**ipla-2 (Intracellular phospholipase A2), Caenorhabditis elegans**

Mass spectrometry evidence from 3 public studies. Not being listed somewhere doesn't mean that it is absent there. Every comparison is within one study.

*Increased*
- whole L1 larvae of Caenorhabditis elegans (wild type N2) | UV-B (60 mJ/cm2, 6 h) vs mock treatment | 1.9x (n=5)
- whole L1 larvae of Caenorhabditis elegans lin-52(n771) mutants | UV-B (60 mJ/cm2, 6 h) vs mock treatment | 1.8x (n=5)
- insoluble protein aggregates from Caenorhabditis elegans | day 6 vs day 0, wild type | 5.2x (n=3)
- 1-day-old adult Caenorhabditis elegans sek-1 mutant worms | cisplatin (300 ug/ml, 6 h) vs untreated, in sek-1 mutants | 1.3x (n=4)